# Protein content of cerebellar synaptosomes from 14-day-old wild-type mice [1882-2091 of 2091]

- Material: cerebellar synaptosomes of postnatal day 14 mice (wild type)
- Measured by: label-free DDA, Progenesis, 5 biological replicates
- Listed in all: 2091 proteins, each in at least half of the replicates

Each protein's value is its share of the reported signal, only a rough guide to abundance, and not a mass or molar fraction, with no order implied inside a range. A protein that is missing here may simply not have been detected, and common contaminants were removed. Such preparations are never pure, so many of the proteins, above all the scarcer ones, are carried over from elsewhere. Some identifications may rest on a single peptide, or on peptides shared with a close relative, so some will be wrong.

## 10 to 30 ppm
{"Gene": "Aars2", "Accession": "Q14CH7", "Known location": "mitochondrion"}
{"Gene": "Abhd17b", "Accession": "Q7M759", "Known location": "cell membrane and recycling endosome membrane"}
{"Gene": "Acot2", "Accession": "Q9QYR9", "Known location": "mitochondrion"}
{"Gene": "Ahcyl1", "Accession": "Q80SW1", "Known location": "endoplasmic reticulum and cytoplasm"}
{"Gene": "Ak3", "Accession": "Q9WTP7", "Known location": "mitochondrion"}
{"Gene": "Ak4", "Accession": "Q9WUR9", "Known location": "mitochondrion"}
{"Gene": "Ampd2", "Accession": "Q9DBT5", "Known location": ""}
{"Gene": "Ampd3", "Accession": "O08739", "Known location": ""}
{"Gene": "Ankrd44", "Accession": "B2RXR6", "Known location": ""}
{"Gene": "Arhgap1", "Accession": "Q5FWK3", "Known location": "cytoplasm"}
{"Gene": "Arpc2", "Accession": "Q9CVB6", "Known location": "cytoplasm and cytoskeleton"}
{"Gene": "Auh", "Accession": "Q9JLZ3", "Known location": "mitochondrion"}
{"Gene": "Cars2", "Accession": "Q8BYM8", "Known location": "mitochondrion"}
{"Gene": "Cbr3", "Accession": "Q8K354", "Known location": "cytoplasm"}
{"Gene": "Cdc42ep1", "Accession": "Q91W92", "Known location": "endomembrane system and cytoplasm"}
{"Gene": "Cnot1", "Accession": "Q6ZQ08", "Known location": "cytoplasm and p-body"}
{"Gene": "Cnst", "Accession": "Q8CBC4", "Known location": "cell membrane and Golgi"}
{"Gene": "Copg2", "Accession": "Q9QXK3", "Known location": "cytoplasm and cytosol"}
{"Gene": "Crat", "Accession": "P47934", "Known location": "endoplasmic reticulum and peroxisome"}
{"Gene": "Creld1", "Accession": "Q91XD7", "Known location": "membrane"}
{"Gene": "Dhrs7b", "Accession": "Q99J47", "Known location": "endoplasmic reticulum"}
{"Gene": "Dock9", "Accession": "Q8BIK4", "Known location": "endomembrane system"}
{"Gene": "Dpy30", "Accession": "Q99LT0", "Known location": "nucleus and Golgi"}
{"Gene": "Drg1", "Accession": "P32233", "Known location": "nucleus and cytoplasm"}
{"Gene": "Eif2s2", "Accession": "Q99L45", "Known location": "cytoplasm and cytosol"}
{"Gene": "Elmo1", "Accession": "Q8BPU7", "Known location": "cytoplasm and cell membrane"}
{"Gene": "Emc7", "Accession": "Q9EP72", "Known location": "endoplasmic reticulum"}
{"Gene": "Emc8", "Accession": "O70378", "Known location": "endoplasmic reticulum"}
{"Gene": "Erc2", "Accession": "Q6PH08", "Known location": "cytoplasm and synapse"}
{"Gene": "Fam20b", "Accession": "Q8VCS3", "Known location": "Golgi"}
{"Gene": "Fech", "Accession": "P22315", "Known location": "mitochondrion"}
{"Gene": "Flad1", "Accession": "Q8R123", "Known location": "cytoplasm"}
{"Gene": "Fmnl2", "Accession": "A2APV2", "Known location": ""}
{"Gene": "Fubp1", "Accession": "Q91WJ8", "Known location": "nucleus"}
{"Gene": "Grpel1", "Accession": "Q99LP6", "Known location": "mitochondrion"}
{"Gene": "Hars2", "Accession": "Q99KK9", "Known location": "mitochondrion"}
{"Gene": "Hddc2", "Accession": "Q3SXD3", "Known location": ""}
{"Gene": "Hectd1", "Accession": "Q69ZR2", "Known location": ""}
{"Gene": "Hprt1", "Accession": "P00493", "Known location": "cytoplasm"}
{"Gene": "Itpr2", "Accession": "Q9Z329", "Known location": "endoplasmic reticulum and cytoplasmic vesicle"}
{"Gene": "Kif3b", "Accession": "Q61771", "Known location": "cytoplasm and cytoskeleton"}
{"Gene": "Lamp1", "Accession": "P11438", "Known location": "lysosome and endosome membrane"}
{"Gene": "Lhpp", "Accession": "Q9D7I5", "Known location": "cytoplasm and nucleus"}
{"Gene": "Lrrn1", "Accession": "Q61809", "Known location": "membrane"}
{"Gene": "Lyn", "Accession": "P25911", "Known location": "cell membrane and nucleus"}
{"Gene": "Maob", "Accession": "Q8BW75", "Known location": "mitochondrion"}
{"Gene": "Mapk8ip1", "Accession": "Q9WVI9", "Known location": "cytoplasm and perinuclear region"}
{"Gene": "Mast1", "Accession": "Q9R1L5", "Known location": "cell membrane and cytoplasm"}
{"Gene": "Micu3", "Accession": "Q9CTY5", "Known location": "mitochondrion"}
{"Gene": "Mrpl47", "Accession": "Q8K2Y7", "Known location": "mitochondrion"}
{"Gene": "Mrpl58", "Accession": "Q8R035", "Known location": "mitochondrion"}
{"Gene": "Mrps5", "Accession": "Q99N87", "Known location": "mitochondrion"}
{"Gene": "Mrps9", "Accession": "Q9D7N3", "Known location": "mitochondrion"}
{"Gene": "Myh14", "Accession": "Q6URW6", "Known location": ""}
{"Gene": "Nlgn3", "Accession": "Q8BYM5", "Known location": "cell membrane and synapse"}
{"Gene": "Pcyox1l", "Accession": "Q8C7K6", "Known location": "secreted"}
{"Gene": "Pdcl", "Accession": "Q9DBX2", "Known location": "cell projection and cilium"}
{"Gene": "Penk", "Accession": "P22005", "Known location": "cytoplasmic vesicle and secretory vesicle"}
{"Gene": "Pik3r2", "Accession": "O08908", "Known location": ""}
{"Gene": "Plekha6", "Accession": "Q7TQG1", "Known location": ""}
{"Gene": "Prkar1b", "Accession": "P12849", "Known location": "cell membrane"}
{"Gene": "Psmd11", "Accession": "Q8BG32", "Known location": ""}
{"Gene": "Ptpra", "Accession": "P18052", "Known location": "cell membrane and cell junction"}
{"Gene": "Rab3b", "Accession": "Q9CZT8", "Known location": "cell membrane and Golgi"}
{"Gene": "Rab3d", "Accession": "P35276", "Known location": "cell membrane"}
{"Gene": "Rpl14", "Accession": "Q9CR57", "Known location": "cytoplasm"}
{"Gene": "Scrib", "Accession": "Q80U72", "Known location": "cell membrane and cell junction"}
{"Gene": "Sema6a", "Accession": "O35464", "Known location": "cell membrane"}
{"Gene": "Slc17a6", "Accession": "Q8BLE7", "Known location": "cytoplasmic vesicle and secretory vesicle"}
{"Gene": "Slc17a7", "Accession": "Q3TXX4", "Known location": "cytoplasmic vesicle and secretory vesicle"}
{"Gene": "Slc4a10", "Accession": "Q5DTL9", "Known location": "basolateral cell membrane and apical cell membrane"}
{"Gene": "Snta1", "Accession": "Q61234", "Known location": "cell membrane and sarcolemma"}
{"Gene": "Stmn3", "Accession": "O70166", "Known location": "Golgi and cell projection"}
{"Gene": "Syngap1", "Accession": "F6SEU4", "Known location": "membrane and synapse"}
{"Gene": "Taok1", "Accession": "Q5F2E8", "Known location": "cytoplasm"}
{"Gene": "Tbk1", "Accession": "Q9WUN2", "Known location": "cytoplasm"}
{"Gene": "Tnpo1", "Accession": "Q8BFY9", "Known location": "cytoplasm and nucleus"}
{"Gene": "Tnr", "Accession": "Q8BYI9", "Known location": "secreted and extracellular space"}
{"Gene": "Tpd52l2", "Accession": "Q9CYZ2", "Known location": ""}
{"Gene": "Trappc10", "Accession": "Q3TLI0", "Known location": "Golgi"}
{"Gene": "Triap1", "Accession": "Q9D8Z2", "Known location": "mitochondrion"}
{"Gene": "Ubl4a", "Accession": "P21126", "Known location": "cytoplasm and cytosol"}
{"Gene": "Unc13a", "Accession": "Q4KUS2", "Known location": "cytoplasm and cell membrane"}
{"Gene": "Vps13a", "Accession": "Q5H8C4", "Known location": "mitochondrion and endoplasmic reticulum"}
{"Gene": "Washc4", "Accession": "Q3UMB9", "Known location": "early endosome"}
{"Gene": "Wdr41", "Accession": "Q3UDP0", "Known location": "cytoplasm"}
{"Gene": "Wdr6", "Accession": "Q99ME2", "Known location": "cytoplasm"}
{"Gene": "Xkr4", "Accession": "Q5GH67", "Known location": "cell membrane"}

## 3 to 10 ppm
{"Gene": "Abcf2", "Protein id": "Q99LE6", "Known location": ""}
{"Gene": "Abl2", "Protein id": "Q4JIM5", "Known location": "cytoplasm and cytoskeleton"}
{"Gene": "Acot9", "Protein id": "Q9R0X4", "Known location": "mitochondrion"}
{"Gene": "Adam9", "Protein id": "Q61072", "Known location": "cell membrane"}
{"Gene": "Agtpbp1", "Protein id": "Q641K1", "Known location": "cytoplasm and cytosol"}
{"Gene": "Anxa2", "Protein id": "P07356", "Known location": "secreted and extracellular space"}
{"Gene": "Arf4", "Protein id": "P61750", "Known location": "Golgi and membrane"}
{"Gene": "Arl6ip5", "Protein id": "Q8R5J9", "Known location": "endoplasmic reticulum and cell membrane"}
{"Gene": "Aup1", "Protein id": "P70295", "Known location": "endoplasmic reticulum and lipid droplet"}
{"Gene": "Ccdc6", "Protein id": "D3YZP9", "Known location": "cytoplasm and cytoskeleton"}
{"Gene": "Cnot11", "Protein id": "Q9CWN7", "Known location": "cytoplasm and nucleus"}
{"Gene": "Cops3", "Protein id": "O88543", "Known location": "cytoplasm and nucleus"}
{"Gene": "Cux1", "Protein id": "P70403", "Known location": "Golgi"}
{"Gene": "Dock4", "Protein id": "P59764", "Known location": "cell membrane and cytoplasm"}
{"Gene": "Eefsec", "Protein id": "Q9JHW4", "Known location": "cytoplasm and nucleus"}
{"Gene": "Efr3b", "Protein id": "Q6ZQ18", "Known location": "cell membrane and cytoplasm"}
{"Gene": "Egfr", "Protein id": "Q01279", "Known location": "cell membrane and endoplasmic reticulum"}
{"Gene": "Ehbp1", "Protein id": "Q69ZW3", "Known location": "cytoplasm and membrane"}
{"Gene": "Eif3h", "Protein id": "Q91WK2", "Known location": "cytoplasm"}
{"Gene": "Eif3j1", "Protein id": "Q3UGC7", "Known location": "cytoplasm"}
{"Gene": "Esyt2", "Protein id": "Q3TZZ7", "Known location": "cell membrane and endoplasmic reticulum"}
{"Gene": "Exoc5", "Protein id": "Q3TPX4", "Known location": "cytoplasm and midbody"}
{"Gene": "Galnt2", "Protein id": "Q6PB93", "Known location": "Golgi and secreted"}
{"Gene": "Glce", "Protein id": "Q9EPS3", "Known location": "Golgi"}
{"Gene": "Gpt2", "Protein id": "Q8BGT5", "Known location": ""}
{"Gene": "Gria3", "Protein id": "Q9Z2W9", "Known location": "cell membrane and postsynaptic cell membrane"}
{"Gene": "Gsto1", "Protein id": "O09131", "Known location": "cytoplasm and cytosol"}
{"Gene": "Gstt1", "Protein id": "Q64471", "Known location": "cytoplasm and nucleus"}
{"Gene": "Hbs1l", "Protein id": "Q69ZS7", "Known location": "cytoplasm"}
{"Gene": "Hspa13", "Protein id": "Q8BM72", "Known location": "microsome and endoplasmic reticulum"}
{"Gene": "Itpa", "Protein id": "Q9D892", "Known location": "cytoplasm"}
{"Gene": "Kcmf1", "Protein id": "Q80UY2", "Known location": "cytoplasm and late endosome"}
{"Gene": "Kctd8", "Protein id": "Q50H33", "Known location": "presynaptic cell membrane and postsynaptic cell membrane"}
{"Gene": "Kif5a", "Protein id": "P33175", "Known location": "cytoplasm and perinuclear region"}
{"Gene": "Lgmn", "Protein id": "O89017", "Known location": "lysosome"}
{"Gene": "Lnpep", "Protein id": "Q8C129", "Known location": "cell membrane and endomembrane system"}
{"Gene": "Lrrc40", "Protein id": "Q9CRC8", "Known location": ""}
{"Gene": "Luc7l2", "Protein id": "Q7TNC4", "Known location": "nucleus and nucleoplasm"}
{"Gene": "Matn4", "Protein id": "O89029", "Known location": "secreted"}
{"Gene": "Me2", "Protein id": "Q99KE1", "Known location": "mitochondrion"}
{"Gene": "Mfn1", "Protein id": "Q811U4", "Known location": "mitochondrion"}
{"Gene": "Minpp1", "Protein id": "Q9Z2L6", "Known location": "endoplasmic reticulum and secreted"}
{"Gene": "Mipep", "Protein id": "A6H611", "Known location": "mitochondrion"}
{"Gene": "Mix23", "Protein id": "Q8R3Q6", "Known location": ""}
{"Gene": "Mob4", "Protein id": "Q6PEB6", "Known location": "cytoplasm and perinuclear region"}
{"Gene": "Mospd2", "Protein id": "Q9CWP6", "Known location": "endoplasmic reticulum"}
{"Gene": "Mrpl11", "Protein id": "Q9CQF0", "Known location": "mitochondrion"}
{"Gene": "Mrps28", "Protein id": "Q9CY16", "Known location": "mitochondrion"}
{"Gene": "Mtor", "Protein id": "Q9JLN9", "Known location": "lysosome and endoplasmic reticulum"}
{"Gene": "Nav3", "Protein id": "Q80TN7", "Known location": "nucleus"}
{"Gene": "Ncl", "Protein id": "P09405", "Known location": "nucleus and nucleolus"}
{"Gene": "Nrbp1", "Protein id": "Q99J45", "Known location": "cytoplasm and cell cortex"}
{"Gene": "Oplah", "Protein id": "Q8K010", "Known location": "cytoplasm and cytosol"}
{"Gene": "Osbpl6", "Protein id": "Q8BXR9", "Known location": "nucleus and cytoplasm"}
{"Gene": "Osbpl8", "Protein id": "B9EJ86", "Known location": "endoplasmic reticulum and nucleus"}
{"Gene": "Otud6b", "Protein id": "Q8K2H2", "Known location": ""}
{"Gene": "Pip5k1c", "Protein id": "O70161", "Known location": "cell membrane and endomembrane system"}
{"Gene": "Plcb3", "Protein id": "P51432", "Known location": "cytoplasm and membrane"}
{"Gene": "Plxna4", "Protein id": "Q80UG2", "Known location": "cell membrane"}
{"Gene": "Psmd13", "Protein id": "Q9WVJ2", "Known location": ""}
{"Gene": "Q91V76", "Protein id": "Q91V76", "Known location": "nucleus and cytoplasm"}
{"Gene": "Rab30", "Protein id": "Q923S9", "Known location": "membrane and Golgi"}
{"Gene": "Rad23b", "Protein id": "P54728", "Known location": "nucleus and cytoplasm"}
{"Gene": "Ralgapa1", "Protein id": "Q6GYP7", "Known location": "cytoplasm and nucleus"}
{"Gene": "Rars2", "Protein id": "Q3U186", "Known location": "mitochondrion"}
{"Gene": "Reln", "Protein id": "Q60841", "Known location": "secreted and extracellular space"}
{"Gene": "Rgma", "Protein id": "Q6PCX7", "Known location": "cell membrane"}
{"Gene": "Rgs20", "Protein id": "Q9QZB1", "Known location": "membrane and nucleus"}
{"Gene": "Rims2", "Protein id": "Q9EQZ7", "Known location": "synapse and synaptosome"}
{"Gene": "Rims4", "Protein id": "P60191", "Known location": "synapse"}
{"Gene": "Romo1", "Protein id": "P60603", "Known location": "mitochondrion"}
{"Gene": "Sar1a", "Protein id": "P36536", "Known location": "endoplasmic reticulum and Golgi"}
{"Gene": "Scoc", "Protein id": "Q78YZ6", "Known location": "Golgi and cytoplasm"}
{"Gene": "Scrn2", "Protein id": "Q8VCA8", "Known location": ""}
{"Gene": "Sez6l", "Protein id": "Q6P1D5", "Known location": "cell membrane and endoplasmic reticulum"}
{"Gene": "Slc25a25", "Protein id": "A2ASZ8", "Known location": "mitochondrion"}
{"Gene": "Slc25a51", "Protein id": "Q5HZI9", "Known location": "mitochondrion"}
{"Gene": "Slc4a7", "Protein id": "Q8BTY2", "Known location": "basolateral cell membrane and apical cell membrane"}
{"Gene": "Spag9", "Protein id": "Q58A65", "Known location": "cytoplasm and perinuclear region"}
{"Gene": "Stk25", "Protein id": "Q9Z2W1", "Known location": "cytoplasm and Golgi"}
{"Gene": "Strada", "Protein id": "Q3UUJ4", "Known location": "nucleus and cytoplasm"}
{"Gene": "Taok2", "Protein id": "Q6ZQ29", "Known location": "cytoplasmic vesicle membrane and cytoplasm"}
{"Gene": "Tbc1d13", "Protein id": "Q8R3D1", "Known location": "membrane and cytoplasm"}
{"Gene": "Tm9sf3", "Protein id": "Q9ET30", "Known location": "membrane"}
{"Gene": "Tma7", "Protein id": "Q8K003", "Known location": ""}
{"Gene": "Tmod1", "Protein id": "P49813", "Known location": "cytoplasm and cytoskeleton"}
{"Gene": "Tomm34", "Protein id": "Q9CYG7", "Known location": "cytoplasm and mitochondrion"}
{"Gene": "Tubb6", "Protein id": "Q922F4", "Known location": "cytoplasm and cytoskeleton"}
{"Gene": "Ube3a", "Protein id": "O08759", "Known location": "cytoplasm and nucleus"}
{"Gene": "Ubl3", "Protein id": "Q9Z2M6", "Known location": "cell membrane"}
{"Gene": "Uchl5", "Protein id": "Q9WUP7", "Known location": "cytoplasm and nucleus"}
{"Gene": "Usp24", "Protein id": "B1AY13", "Known location": ""}
{"Gene": "Vbp1", "Protein id": "P61759", "Known location": "cytoplasm and nucleus"}
{"Gene": "Vcan", "Protein id": "Q62059", "Known location": "secreted and extracellular space"}
{"Gene": "Vps51", "Protein id": "Q3UVL4", "Known location": "Golgi and recycling endosome"}
{"Gene": "Wdfy3", "Protein id": "Q6VNB8", "Known location": "nucleus and cytoplasm"}
{"Gene": "Yars2", "Protein id": "Q8BYL4", "Known location": "mitochondrion"}
{"Gene": "Yes1", "Protein id": "Q04736", "Known location": "cell membrane and cytoplasm"}

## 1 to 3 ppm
{"Gene": "Bcan", "Protein id": "Q61361", "Known location": "secreted and extracellular space"}
{"Gene": "Cacnb3", "Protein id": "P54285", "Known location": "cytoplasm"}
{"Gene": "Celsr3", "Protein id": "Q91ZI0", "Known location": "cell membrane"}
{"Gene": "Coq6", "Protein id": "Q8R1S0", "Known location": "mitochondrion and Golgi"}
{"Gene": "Dhx29", "Protein id": "Q6PGC1", "Known location": "cytoplasm"}
{"Gene": "Hnrnpa2b1", "Protein id": "O88569", "Known location": "nucleus and nucleoplasm"}
{"Gene": "Itgav", "Protein id": "P43406", "Known location": "cell membrane and cell junction"}
{"Gene": "Kif3a", "Protein id": "P28741", "Known location": "cytoplasm and cytoskeleton"}
{"Gene": "Man2a2", "Protein id": "Q8BRK9", "Known location": "Golgi"}
{"Gene": "Mlf2", "Protein id": "Q99KX1", "Known location": "cytoplasm and nucleus"}
{"Gene": "Mycbp2", "Protein id": "Q7TPH6", "Known location": "nucleus and cell projection"}
{"Gene": "Npm1", "Protein id": "Q61937", "Known location": "nucleus and nucleolus"}
{"Gene": "Plxna1", "Protein id": "P70206", "Known location": "cell membrane"}
{"Gene": "Psmb3", "Protein id": "Q9R1P1", "Known location": "cytoplasm and nucleus"}
{"Gene": "Rab3gap1", "Protein id": "Q80UJ7", "Known location": "cytoplasm and endoplasmic reticulum"}
{"Gene": "Reep2", "Protein id": "Q8VCD6", "Known location": "membrane"}
{"Gene": "Sec61a2", "Protein id": "Q9JLR1", "Known location": "endoplasmic reticulum"}
{"Gene": "Tbrg4", "Protein id": "Q91YM4", "Known location": "mitochondrion"}
{"Gene": "Trip12", "Protein id": "G5E870", "Known location": "nucleus and nucleoplasm"}
{"Gene": "Zfpl1", "Protein id": "Q9DB43", "Known location": "Golgi"}

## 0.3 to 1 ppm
{"Gene name": "Eps15", "Accession": "P42567", "Known location": "cytoplasm and cell membrane"}
{"Gene name": "U2af1", "Accession": "Q9D883", "Known location": "nucleus"}
{"Gene name": "Vps16", "Accession": "Q920Q4", "Known location": "late endosome membrane and lysosome"}

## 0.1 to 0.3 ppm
{"Symbol": "Unc13c", "Protein id": "Q8K0T7", "Known location": "cytoplasm and membrane"}